# Protein disulfide isomerase-like 1-3 (PDIL1-3), Arabidopsis thaliana

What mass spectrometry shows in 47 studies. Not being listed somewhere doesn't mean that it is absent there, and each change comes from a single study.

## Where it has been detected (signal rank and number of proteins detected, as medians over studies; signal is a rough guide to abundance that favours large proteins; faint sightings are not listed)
* leaf epidermis (Arabidopsis thaliana with Fusarium graminearum); no. 360 of 3600 (1 study)
* leaf epidermis; no. 440 of 3700 (1 study)
* root; no. 960 of 5700 (6 studies, 790 to 1500)
* dry seed; no. 820 of 2800 (1 study)
* seedling; no. 1100 of 4700 (15 studies, middle half 950 to 1800)
* cell suspension culture; no. 1200 of 4800 (1 study)
* leaf trichomes; no. 600 of 940 (1 study)
* whole plant; no. 1500 of 4600 (5 studies, 1100 to 2200)
* cultured cells; no. 1700 of 5100 (2 studies, 1400 to 2000)
* seed; no. 2500 of 7800 (1 study)
* leaf; no. 1600 of 3100 (8 studies, middle half 1400 to 1800)
* shoot; no. 2400 of 6000 (3 studies, 1800 to 3600)
* rosette; no. 2800 of 4600 (2 studies, 2400 to 3300)

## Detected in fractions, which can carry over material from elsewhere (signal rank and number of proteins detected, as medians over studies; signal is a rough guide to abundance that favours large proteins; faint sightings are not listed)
* seed, monosomes; no. 1600 of 6300 (1 study)
* cell suspension culture, soluble fraction; no. 1600 of 6000 (1 study)
* seed, polysomes; no. 1800 of 6400 (1 study)

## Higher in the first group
* rosette leaves of Arabidopsis thaliana Col-0 plants | combined high light and chilling stress (72 h) vs control conditions, in Col-0 | 3.1-fold (n=3)
* leaves of Arabidopsis thaliana | amiNAA10 knockdown vs wild type | 2.1-fold (n=3)
* leaves of 28-day-old Arabidopsis thaliana plants | pNHP1 line vs wild type | 3-fold (n=3)
* leaves of 28-day-old Arabidopsis thaliana plants | pNHP2 line vs wild type | 3-fold (n=3)
* leaves of 5-week-old Arabidopsis thaliana Col-0 plants | 8 h high light vs normal light | 2.2-fold (n=4)
* roots of 14-day-old Arabidopsis thaliana seedlings grown on MS Gelzan plates | proUBQ10::sfGFP-MfnG (OMY-producing) vs wild type | 1.6-fold (n=3)
* seeds of Arabidopsis thaliana Col-0 | 48 h vs 26 h after imbibition | 2.6-fold (n=3)
* whole Arabidopsis thaliana plants | var1-1 mutant vs wild type, under cold stress at 12 °C | 2.9-fold (n=3)
* Arabidopsis thaliana Col-0 plants | nitrogen starvation vs control with nitrogen | 1.6-fold (n=4)
* Arabidopsis thaliana plants | nitrogen starvation vs control with nitrogen, in atg5 knockout | 1.6-fold (n=4)

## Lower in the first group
* whole seedlings of Arabidopsis thaliana Col-0 grown 3 days in the dark | 24 h white light vs 0 h (etiolated) | 1.6-fold (n=3)
* whole seedlings of Arabidopsis thaliana Col-0 grown 3 days in the dark | 72 h white light vs 0 h (etiolated) | 1.8-fold (n=3)
* whole seedlings of Arabidopsis thaliana Col-0 grown 3 days in the dark | 96 h white light vs 0 h (etiolated) | 2.1-fold (n=3)